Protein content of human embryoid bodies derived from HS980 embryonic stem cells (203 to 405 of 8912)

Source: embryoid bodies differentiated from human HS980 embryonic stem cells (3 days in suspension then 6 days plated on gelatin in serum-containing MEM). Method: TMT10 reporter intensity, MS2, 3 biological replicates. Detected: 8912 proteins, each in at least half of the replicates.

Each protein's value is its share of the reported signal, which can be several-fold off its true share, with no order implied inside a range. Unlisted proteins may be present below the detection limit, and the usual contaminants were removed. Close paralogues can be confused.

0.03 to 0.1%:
Alpha-aminoadipic semialdehyde synthase, mitochondrial (AASS); Acetyl-CoA carboxylase 1 (ACACA); Apoptotic chromatin condensation inducer in the nucleus (ACIN1); Alcohol dehydrogenase class-3 (ADH5); Afadin (AFDN); Adenosylhomocysteinase (AHCY); Ankyrin-3 (ANK3); Annexin A5 (ANXA5).
AP-1 complex subunit beta-1 (AP1B1); AP-2 complex subunit alpha-1 (AP2A1); AP-3 complex subunit beta-1 (AP3B1); Apolipoprotein E (APOE); Coatomer subunit delta (ARCN1); AT-rich interactive domain-containing protein 1A (ARID1A); Sarcoplasmic/endoplasmic reticulum calcium ATPase 2 (ATP2A2); ATP synthase F(1) complex subunit beta, mitochondrial (ATP5F1B).
Transcriptional regulator ATRX (ATRX); Brain acid soluble protein 1 (BASP1); B-cell receptor-associated protein 31 (BCAP31); Multifunctional protein CAD (CAD); Calnexin (CANX); Cell cycle and apoptosis regulator protein 2 (CCAR2); T-complex protein 1 subunit gamma (CCT3); T-complex protein 1 subunit delta (CCT4).
T-complex protein 1 subunit zeta (CCT6A); Chloride intracellular channel protein 1 (CLIC1); Cytosolic non-specific dipeptidase (CNDP2); Collagen alpha-1(XII) chain (COL12A1); Collagen alpha-1(I) chain (COL1A1); Collagen alpha-3(VI) chain (COL6A3); Coatomer subunit beta (COPB1); Coatomer subunit beta' (COPB2).
Cold shock domain-containing protein E1 (CSDE1); Catenin delta-1 (CTNND1); Cathepsin D (CTSD); Aspartate--tRNA ligase, cytoplasmic (DARS1); Drebrin (DBN1); Dynactin subunit 1 (DCTN1); ATP-dependent RNA helicase DDX1 (DDX1); Probable ATP-dependent RNA helicase DDX17 (DDX17).
Nucleolar RNA helicase 2 (DDX21); ATP-dependent RNA helicase DDX3X (DDX3X); Probable ATP-dependent RNA helicase DDX46 (DDX46); ATP-dependent RNA helicase DHX15 (DHX15); Protein diaphanous homolog 1 (DIAPH1); DNA (cytosine-5)-methyltransferase 1 (DNMT1); DOCK9; Dipeptidyl peptidase 3 (DPP3).
Dihydropyrimidinase-related protein 2 (DPYSL2); Dihydropyrimidinase-related protein 3 (DPYSL3); Desmoglein-2 (DSG2); 116 kDa U5 small nuclear ribonucleoprotein component (EFTUD2); Eukaryotic translation initiation factor 3 subunit B (EIF3B); Eukaryotic translation initiation factor 3 subunit C (EIF3C); Eukaryotic translation initiation factor 4B (EIF4B); Eukaryotic translation initiation factor 4 gamma 2 (EIF4G2).
Eukaryotic translation initiation factor 5B (EIF5B); Erythrocyte membrane protein band 4.1 like 2 (EPB41L2); Epiplakin (EPPK1); Fatty acid-binding protein 5 (FABP5); Fibulin-1 (FBLN1); Fascin (FSCN1); Far upstream element-binding protein 1 (FUBP1); Glucose-6-phosphate 1-dehydrogenase (G6PD).
Neutral alpha-glucosidase AB (GANAB); Glutamine--fructose-6-phosphate aminotransferase [isomerizing] 1 (GFPT1); Golgin subfamily A member 4 (GOLGA4); Glucose-6-phosphate isomerase (GPI); General transcription factor II-I (GTF2I); Histone H1.3 (H1-3); Histone H2AX (H2AX); Histone H3.3 (H3-3A/H3-5).
Hyaluronan and proteoglycan link protein 1 (HAPLN1); Hepatoma-derived growth factor (HDGF); High mobility group protein B2 (HMGB2); Heterogeneous nuclear ribonucleoprotein C (HNRNPC); Heterogeneous nuclear ribonucleoprotein D0 (HNRNPD); Heterogeneous nuclear ribonucleoprotein H (HNRNPH1); Heterogeneous nuclear ribonucleoprotein U-like protein 1 (HNRNPUL1); Heat shock-related 70 kDa protein 2 (HSPA2).
Heat shock protein 105 kDa (HSPH1); Hypoxia up-regulated protein 1 (HYOU1); Isoleucine--tRNA ligase, cytoplasmic (IARS1); Isocitrate dehydrogenase [NADP] cytoplasmic (IDH1); Interleukin enhancer-binding factor 2 (ILF2); MICOS complex subunit MIC60 (IMMT); Importin-5 (IPO5); Lysine--tRNA ligase (KARS1).
Importin subunit beta-1 (KPNB1); Laminin subunit alpha-5 (LAMA5); Laminin subunit beta-1 (LAMB1); Laminin subunit gamma-1 (LAMC1); L-lactate dehydrogenase A chain (LDHA); Lamin-B2 (LMNB2); Lipopolysaccharide-responsive and beige-like anchor protein (LRBA); Leukotriene A-4 hydrolase (LTA4H).
DNA replication licensing factor MCM2 (MCM2); DNA replication licensing factor MCM3 (MCM3); DNA replication licensing factor MCM5 (MCM5); DNA replication licensing factor MCM6 (MCM6); Malate dehydrogenase, mitochondrial (MDH2); DNA mismatch repair protein Msh2 (MSH2); DNA mismatch repair protein Msh6 (MSH6); Exosome RNA helicase MTR4 (MTREX).
Myb-binding protein 1A (MYBBP1A); Myosin regulatory light chain 12A (MYL12A/MYL12B); Unconventional myosin-Ib (MYO1B); N-alpha-acetyltransferase 15, NatA auxiliary subunit (NAA15); Nestin (NES); Nucleoside diphosphate kinase B (NME2/NME2P1); Nucleolar and coiled-body phosphoprotein 1 (NOLC1); Nucleolar protein 56 (NOP56).
Puromycin-sensitive aminopeptidase (NPEPPS); Nuclear migration protein nudC (NUDC); Nuclear pore complex protein Nup153 (NUP153); Nuclear pore complex protein Nup93 (NUP93); Nuclear pore complex protein Nup98-Nup96 (NUP98); Proliferation-associated protein 2G4 (PA2G4); Palladin (PALLD); PALM2-AKAP2 fusion protein (PALM2AKAP2).
Poly(rC)-binding protein 1 (PCBP1); Protein RRP5 homolog (PDCD11); Sister chromatid cohesion protein PDS5 homolog A (PDS5A); ATP-dependent 6-phosphofructokinase, platelet type (PFKP); Profilin-1 (PFN1); Prohibitin-2 (PHB2); Perilipin-2 (PLIN2); DNA-directed RNA polymerase II subunit RPB1 (POLR2A).
Peptidyl-prolyl cis-trans isomerase B (PPIB); Periplakin (PPL); Serine/threonine-protein phosphatase 2A 65 kDa regulatory subunit A alpha isoform (PPP2R1A); Peroxiredoxin-2 (PRDX2); Glucosidase 2 subunit beta (PRKCSH); Pre-mRNA-processing factor 6 (PRPF6); Protein PRRC2C (PRRC2C); PC4 and SFRS1-interacting protein (PSIP1).
26S proteasome regulatory subunit 4 (PSMC1); 26S proteasome regulatory subunit 7 (PSMC2); 26S proteasome non-ATPase regulatory subunit 1 (PSMD1); 26S proteasome non-ATPase regulatory subunit 2 (PSMD2); 26S proteasome non-ATPase regulatory subunit 3 (PSMD3); Proteasome activator complex subunit 3 (PSME3); Ras-related protein Rab-1A (RAB1A); Small ribosomal subunit protein RACK1 (RACK1).
Arginine--tRNA ligase, cytoplasmic (RARS1); RNA-binding motif protein, X chromosome (RBMX); Protein RCC2 (RCC2); Radixin (RDX); ATP-dependent DNA helicase Q1 (RECQL); Telomere-associated protein RIF1 (RIF1); Replication protein A 70 kDa DNA-binding subunit (RPA1); Large ribosomal subunit protein uL18 (RPL5).
Large ribosomal subunit protein eL6 (RPL6); Small ribosomal subunit protein uS5 (RPS2); Small ribosomal subunit protein uS3 (RPS3); Small ribosomal subunit protein eS1 (RPS3A); RNA-splicing ligase RtcB homolog (RTCB); Scaffold attachment factor B1 (SAFB); Spliceosome associated factor 3, U4/U6 recycling protein (SART3); Septin-7 (SEPTIN7).
Serpin H1 (SERPINH1); Splicing factor 3A subunit 1 (SF3A1); SH3 domain-containing kinase-binding protein 1 (SH3KBP1); Shootin-1 (SHTN1); Solute carrier family 2, facilitated glucose transporter member 3 (SLC2A3/SLC2A14); Amino acid transporter heavy chain SLC3A2 (SLC3A2); STE20-like serine/threonine-protein kinase (SLK); SWI/SNF-related matrix-associated actin-dependent regulator of chromatin subfamily A member 4 (SMARCA4).
SWI/SNF-related matrix-associated actin-dependent regulator of chromatin subfamily A member 5 (SMARCA5); SWI/SNF complex subunit SMARCC1 (SMARCC1); Structural maintenance of chromosomes protein 2 (SMC2); Structural maintenance of chromosomes flexible hinge domain-containing protein 1 (SMCHD1); Sorting nexin-2 (SNX2); Sorting nexin-5 (SNX5); Serine/arginine repetitive matrix protein 2 (SRRM2); Serrate RNA effector molecule homolog (SRRT).
Serine/arginine-rich splicing factor 1 (SRSF1); FACT complex subunit SSRP1 (SSRP1); Hsc70-interacting protein (ST13/ST13P4/ST13P5); FACT complex subunit SPT16 (SUPT16H); Heterogeneous nuclear ribonucleoprotein Q (SYNCRIP); Transgelin (TAGLN); Transgelin-2 (TAGLN2); Transaldolase (TALDO1).
Threonine--tRNA ligase 1, cytoplasmic (TARS1); T-complex protein 1 subunit alpha (TCP1); Transferrin receptor protein 1 (TFRC); Thyroid hormone receptor-associated protein 3 (THRAP3); Lamina-associated polypeptide 2, isoform alpha (TMPO); Tenascin (TNC); 182 kDa tankyrase-1-binding protein (TNKS1BP1); Transportin-1 (TNPO1).
DNA topoisomerase 2-alpha (TOP2A); Tropomyosin 3 (TPM3); UDP-glucose:glycoprotein glucosyltransferase 1 (UGGT1); UTP--glucose-1-phosphate uridylyltransferase (UGP2); General vesicular transport factor p115 (USO1); Ubiquitin carboxyl-terminal hydrolase 7 (USP7); Ubiquitin carboxyl-terminal hydrolase 9X (USP9X); Non-selective voltage-gated ion channel VDAC1 (VDAC1).
Exportin-1 (XPO1); Tyrosine--tRNA ligase, cytoplasmic (YARS1); Zinc finger protein 638 (ZNF638).